Polyphosphate granule-enriched pellet versus whole lysate in nitrogen-starved Pseudomonas aeruginosa PA14

Wild-type Pseudomonas aeruginosa PA14 was nitrogen-starved for 3 h so that it would accumulate polyphosphate granules. Each lysate was split: part was kept whole, and part was spun through a Percoll gradient to pellet the dense granules. The two were compared by label-free spectral counting to find proteins that travel with the granules.

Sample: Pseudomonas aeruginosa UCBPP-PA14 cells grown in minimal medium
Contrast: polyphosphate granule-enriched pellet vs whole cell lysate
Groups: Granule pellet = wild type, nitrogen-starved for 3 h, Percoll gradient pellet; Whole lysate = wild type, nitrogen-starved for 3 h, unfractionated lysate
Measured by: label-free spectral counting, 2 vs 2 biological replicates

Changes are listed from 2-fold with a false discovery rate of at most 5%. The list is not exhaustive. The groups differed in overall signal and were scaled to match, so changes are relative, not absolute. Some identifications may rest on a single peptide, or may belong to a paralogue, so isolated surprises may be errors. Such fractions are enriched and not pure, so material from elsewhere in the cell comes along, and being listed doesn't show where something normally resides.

Of 1830 proteins tested, 9 were higher and 37 lower in “Granule pellet” than in “Whole lysate”.

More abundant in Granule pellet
srmB (Putative ATP-dependent RNA helicase) [A0A0H2ZD66]: 48x, 2/2 agree, q=0.04
PA14_12760 (Probable ATP-dependent RNA helicase) [A0A0H2ZFL6]: 45x, 2/2 agree, q=0.04
PA14_49740 (Uncharacterized protein) [A0A0H2Z892]: 43x, 2/2 agree, q=0.04

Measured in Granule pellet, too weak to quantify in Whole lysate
rimK (Probable alpha-L-glutamate ligase) [Q02EG7]: 2/2 replicates
rtcR (Transcriptional regulatory protein RtcR) [A0A0H2ZH72]: 2/2 replicates
PA14_28920 (Putative chaperone) [A0A0H2ZB64]: 2/2 replicates
mexT (Transcriptional regulator MexT) [A0A0H2ZBR1]: 2/2 replicates
PA14_63200 (Putative serine/threonine protein kinase) [A0A0H2ZGW1]: 2/2 replicates
PA14_04810 (Aldehyde dehydrogenase) [A0A0H2ZKG0]: 2/2 replicates

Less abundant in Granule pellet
ompH (Putative outer membrane efflux protein) [A0A0H2ZIF7]: 31x, 2/2 agree, q=0.04
rplL (Large ribosomal subunit protein bL12) [Q02T88]: 18x, 2/2 agree, q=0.04

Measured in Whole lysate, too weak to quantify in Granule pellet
piuA (Putative outer membrane ferric siderophore receptor) [A0A0H2ZGX7]: 2/2 replicates
ygaU (Putative LysM domain protein) [A0A0H2ZIP1]: 2/2 replicates
aotJ (Arginine/ornithine binding protein AotJ) [A0A0H2Z7A1]: 2/2 replicates
PA14_36200 (Putative binding protein component of ABC transporter) [A0A0H2Z9N7]: 2/2 replicates
ppa (Inorganic pyrophosphatase) [A0A0H2ZFK1]: 2/2 replicates
greA (Transcription elongation factor GreA) [A0A0H2ZHW6]: 2/2 replicates
iutA (Putative TonB-dependent receptor) [A0A0H2ZGP0]: 2/2 replicates
PA14_72640 (Putative ABC transporter, periplasmic binding protein) [A0A0H2ZIR4]: 2/2 replicates
PA14_58410 (Putative outer membrane porin) [A0A0H2ZH48]: 2/2 replicates
PA14_00210 (Putative lysin domain) [A0A0H2ZJL6]: 2/2 replicates
PA14_04100 (DUF4399 domain-containing protein) [A0A0H2ZL15]: 2/2 replicates
lolA (Outer-membrane lipoprotein carrier protein) [Q02NA6]: 2/2 replicates
pstS (Phosphate-binding protein PstS) [Q02DZ3]: 2/2 replicates
PA14_68260 (Probable c4-dicarboxylate-binding protein) [A0A0H2ZHP8]: 2/2 replicates
pilH (Type IV pilus response regulator PilH) [A0A0H2ZKW2]: 2/2 replicates
ggt (Gamma-glutamyltranspeptidase) [A0A0H2Z8J7]: 2/2 replicates
PA14_67050 (Putative amino acid ABC transporter, periplasmic amino acid-binding protein) [A0A0H2ZIR8]: 2/2 replicates
dsbA (Thiol:disulfide interchange protein DsbA) [Q02DM0]: 2/2 replicates
azu (Azurin) [A0A0H2ZI65]: 2/2 replicates
ndk (Nucleoside diphosphate kinase) [Q02RW1]: 2/2 replicates
PA14_51260 (Putative lipoprotein) [A0A0H2Z6G9]: 2/2 replicates
PA14_53200 (DUF2059 domain-containing protein) [A0A0H2Z779]: 2/2 replicates
eprS (Putative serine protease) [A0A0H2ZEM3]: 2/2 replicates
ppiB (Peptidyl-prolyl cis-trans isomerase) [A0A0H2Z8N6]: 2/2 replicates
hslU (ATP-dependent protease ATPase subunit HslU) [Q02EW3]: 2/2 replicates
fadB (Fatty acid oxidation complex subunit alpha) [Q02PH8]: 2/2 replicates
fecA (Putative TonB-dependent receptor) [A0A0H2ZDL9]: 2/2 replicates
ilvE (Branched-chain-amino-acid aminotransferase) [A0A0H2ZIA9]: 2/2 replicates
PA14_44620 (Nucleoid-associated protein PA14_44620) [Q02K16]: 2/2 replicates
PA14_61430 (Aminopeptidase) [A0A0H2ZHD3]: 2/2 replicates
PA14_16150 (Putative phage shock protein) [A0A0H2ZES6]: 2/2 replicates
PA14_57130 (Nucleotide-binding protein PA14_57130) [Q02H45]: 2/2 replicates
oprG (Outer membrane protein OprG) [A0A0H2ZFN3]: 2/2 replicates
PA14_49410 (Probable cold-shock protein) [A0A0H2Z6Y0]: 2/2 replicates
gabT (4-aminobutyrate aminotransferase) [A0A0H2ZKQ4]: 2/2 replicates

Two DEAD-box-type RNA helicases and an uncharacterized protein show the strongest gains in the pellet, and ribosomal proteins as a class lean toward it. Periplasmic binding proteins, outer membrane receptors and porins, and the lipoprotein carrier LolA are not detected in the pellet, which fits their being soluble or membrane proteins that do not sediment with the granules. The pellet is a crude fraction, so enrichment suggests association with granules or co-sedimenting nucleoprotein material, not proof of direct binding.